**cprA – NADPH--cytochrome P450 reductase, Neurospora crassa [Q7SEI4]**

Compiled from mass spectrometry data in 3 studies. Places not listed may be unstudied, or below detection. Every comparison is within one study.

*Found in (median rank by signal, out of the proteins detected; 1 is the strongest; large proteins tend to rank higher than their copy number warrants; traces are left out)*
- mycelium	no. 640 of 3600 (1 study)
- cultured cells	no. 670 of 3200 (2 studies, 580 to 760)
- conidia	no. 820 of 3600 (1 study)